Title: Sema4a (Semaphorin-4A) in Mus musculus

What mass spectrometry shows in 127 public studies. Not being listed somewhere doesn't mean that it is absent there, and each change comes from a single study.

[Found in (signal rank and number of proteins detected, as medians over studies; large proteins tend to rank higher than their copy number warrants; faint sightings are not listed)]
  synovial fluid cells  no. 830 of 3100 (1 study)
  stomach  no. 1400 of 7100 (1 study)
  bone marrow monocytes  no. 1200 of 4100 (1 study)
  cytotoxic T cells  no. 1500 of 6600 (5 studies, 1200 to 3500)
  thalamus  no. 1800 of 8800 (1 study)
  bronchoalveolar lavage fluid  no. 650 of 1100 (1 study)
  cortex  no. 1700 of 6700 (1 study)
  small intestine  no. 1700 of 6000 (2 studies, 1200 to 2200)
  bone marrow inflammatory monocytes  no. 1800 of 6700 (1 study)
  large intestine  no. 2000 of 7300 (1 study)
  nucleus accumbens  no. 1800 of 5400 (1 study)
  Hoxb8-derived neutrophils  no. 1700 of 3900 (1 study)
  cerebrospinal fluid  no. 1200 of 1900 (1 study)
  lung neutrophils  no. 1800 of 4200 (1 study)
  bone marrow  no. 2200 of 6200 (3 studies, 1700 to 3500)
  hypothalamus  no. 2200 of 6200 (6 studies, 1400 to 2600)
  bone marrow neutrophils  no. 1800 of 4000 (3 studies, 950 to 1900)
  T-cell blasts  no. 1900 of 4100 (1 study)
  blood myeloid cells  no. 2300 of 6000 (1 study)
  CD8+ T cells  no. 2500 of 6700 (5 studies, 1400 to 3500)
  blood basophils  no. 1900 of 3700 (1 study)
  subcutaneous white adipose tissue  no. 2500 of 6100 (3 studies, 2400 to 4400)
  cerebral cortex  no. 2700 of 6700 (8 studies, middle half 2600 to 2900)
  prefrontal cortex  no. 2500 of 5600 (4 studies, 1900 to 3000)
  pelvis  no. 2700 of 6100 (1 study)
  hippocampus  no. 2800 of 6700 (11 studies, middle half 2600 to 3200)
  naive CD8+ T cells  no. 2300 of 4300 (1 study)
  forearm bone  no. 2900 of 6400 (1 study)
  γδT17 cells  no. 2800 of 6100 (1 study)
  femur  no. 3000 of 6200 (1 study)
  midbrain  no. 2700 of 5100 (1 study)
  hippocampal neurons  no. 3400 of 8000 (1 study)
  brain  no. 3000 of 6000 (23 studies, middle half 2800 to 3300)
  AML cells  no. 2900 of 5600 (1 study)
  retina  no. 3400 of 7500 (2 studies, 2400 to 4300)
  striatum  no. 3100 of 5700 (5 studies, 3000 to 3400)
  kidney  no. 3700 of 8200 (2 studies, 3400 to 4000)
  quadriceps muscle  no. 2600 of 4000 (1 study)
  cerebellum  no. 3200 of 6000 (1 study)
  naive CD4+ T cells  no. 2800 of 4500 (1 study)
  spleen  no. 3700 of 7400 (2 studies, 1800 to 5500)
  T cells  no. 3500 of 6800 (2 studies, 3500 to 3600)
  dentate gyrus  no. 3000 of 4700 (1 study)
  colon epithelial cells  no. 3500 of 5800 (2 studies, 3000 to 4000)
  bone marrow-derived macrophages  no. 4100 of 7800 (1 study)
  gonadal adipose tissue  no. 3900 of 6400 (1 study)
  preosteoclasts  no. 3900 of 5600 (1 study)
  liver  no. 4600 of 7900 (7 studies, 3100 to 6000)
  CD4+ T cells  no. 4900 of 7500 (2 studies, 4800 to 5000)
  hepatoma cells  no. 5300 of 8600 (1 study)
  cortical neurons  no. 5700 of 8600 (1 study)
  subcutaneous adipose tissue  no. 5900 of 8700 (1 study)
  visceral adipose tissue  no. 6100 of 8700 (1 study)

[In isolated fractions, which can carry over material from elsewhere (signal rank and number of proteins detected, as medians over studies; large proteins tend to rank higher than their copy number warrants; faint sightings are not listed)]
  M1 myeloid leukemia cells, cell surface  no. 110 of 800 (1 study)
  T-cell blasts, T-cell immunological synaptosomes  no. 300 of 3300 (1 study)
  splenic dendritic cells, plasma membrane  no. 200 of 1400 (1 study)
  T-cell blasts, exosomes  no. 310 of 3100 (1 study)
  brain, membranes  no. 1000 of 4300 (2 studies, 900 to 1100)
  bone marrow, membranes  no. 1900 of 8500 (1 study)
  hippocampus, synaptosomes  no. 1500 of 5000 (1 study)
  cerebral cortex, synaptoneurosomes  no. 2200 of 8600 (1 study)

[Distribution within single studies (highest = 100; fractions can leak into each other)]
  brain 100, liver 41, kidney 33
  brain 100, kidney 43, liver 36
  stomach 100, small intestine 82, spleen 33, large intestine 28, down to kidney 9

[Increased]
  pexidartinib (PLX3397) microglia depletion vs untreated control — cerebrospinal fluid of 3-month-old C57BL/6J mice — 2.8-fold (n=9)
  wild-type C. rodentium-attached cells (6 dpi) vs uninfected — EpCAM+ colonic epithelial cells sorted from distal colon of C57BL/6 mice — 1.3-fold (n=3)
  CRM12 C. rodentium-attached cells (6 dpi) vs uninfected — EpCAM+ colonic epithelial cells sorted from distal colon of C57BL/6 mice — 1.3-fold (n=3)
  day 4 neutrophils vs day 0 progenitors, control cells — neutrophils differentiated from mouse Hoxb8 cells for 4 days vs mouse Hoxb8 cell-derived progenitors, before differentiation — 6.8-fold (n=3)
  liver-specific Uox knockout vs control — kidney of mice with hepatocyte-specific Uox deletion and control mice — 1.5-fold (n=6)
  hepatocyte Tsc1 knockout vs wild type — livers of adult female mice after 24 h fasting — 1.4-fold (n=4)
  LPS (100 ng/ml, 24 h) vs untrained — macrophages differentiated in culture from mouse Hoxb8 progenitors with M-CSF — 2.4-fold (n=4)
  bafilomycin A1 vs mock — MutuDC dendritic cell line from mouse — 4.7-fold (n=3)
  DMXAA (4 h) vs DMSO — serum-free conditioned medium of mouse RAW264.7 macrophage cells — 1.7-fold (n=3)
  IFN-γ activation vs resting — phagosomes isolated from RAW264.7 mouse macrophages — 4.2-fold (n=3)
  Pkp2 conditional knockout vs control — right ventricle of mice — 1.4-fold (n=5)
  hypoxia vs normoxia, wild type — murine T cells — 2.1-fold (n=4)

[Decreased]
  Compound 27 Elovl1 inhibitor (5 days) vs vehicle — cytoplasmic fraction of bone marrow cells from INR leukemic mice co-cultured with bone marrow endothelial cells — 1.5-fold (n=3)
  Compound 27 Elovl1 inhibitor (7 days) vs vehicle — membrane fraction of bone marrow cells from INR leukemic mice co-cultured with bone marrow endothelial cells — 2.2-fold (n=3)
  FOXK1 overexpression vs empty vector, non-stimulated — primary CD4+ T cells from mice transduced with a Foxk1 vector vs primary CD4+ T cells from mice transduced with an empty vector — 2.2-fold (n=4)
  CD3/CD28 activation for 24 h vs non-stimulated, empty vector — primary CD4+ T cells from mice transduced with an empty vector — 2.3-fold (n=4)
  CD3/CD28 stimulation for 48 h vs not stimulated, Foxk1 knockout — CD8+ T cells from wild-type mice — 4.5-fold (n=4)
  high-fat diet-induced obesity vs chow-fed control — inguinal white adipose tissue of adult male C57BL/6J mice — 1.7-fold (n=5)
  liver-specific Lonp1 knockout vs wild type — liver of mice — 1.9-fold (n=3)
  cold (5 °C) vs thermoneutral (30 °C), 3 weeks — subcutaneous white adipose tissue of male C57BL/6J mice — 1.8-fold (n=5)

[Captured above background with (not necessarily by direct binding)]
  astrocyte TurboID endfoot pull-down vs tdTomato control pull-down, both PBS-injected — streptavidin pull-downs of biotinylated proteins from isolated cortical blood vessels of adult mice with astrocyte-specific AAV expression — quantified only in TurboID PBS (n=3)
  lock-HRP conjugate vs unlinked lock and HRP mixture, on pMHC N4 probes — streptavidin pull-downs of biotin-tagged proteins from OT-1 CD8+ T cells on DNA tension probe surfaces presenting pMHC N4 — 3.7-fold (n=3)
  anti-IgLON5 antibody-induced IgLON5 cluster proximity labeling vs control IgG labeling — primary hippocampal neurons from wild-type neonatal mice cultured to DIV12, biotinylated by antibody-guided proximity labeling — 2.9-fold (n=4)
  biotin added vs no biotin, after yeast cell uptake — streptavidin pull-downs from mouse MuTuDC dendritic cells expressing TurboID-IRAP — quantified only in with biotin (n=4)

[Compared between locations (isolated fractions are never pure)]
  dorsal spinal cord vs dorsal root ganglia — Mus musculus — 6.5-fold higher (n=6)
  kidney vs brain — Mus musculus — 3-fold lower (n=2)
  kidney vs brain — Mus musculus — 2.4-fold lower (n=2)
  liver vs brain — Mus musculus — 2.4-fold lower (n=2)
  liver vs brain — Mus musculus — 2.8-fold lower (n=2)
  TIS vs parental cell lysate — Mus musculus T-cell blasts — 18-fold higher (n=3)
  exosomes vs parental cell lysate — Mus musculus T-cell blasts — 350-fold higher (n=3)
  TIS vs parental cell lysate — Mus musculus T-cell blasts — 34-fold higher (n=3)
  exosomes vs parental cell lysate — Mus musculus T-cell blasts — 19-fold higher (n=3)
  CD8+ vs CD4+ T-cell blast lysate — Mus musculus T-cell blasts — 12-fold higher (n=3)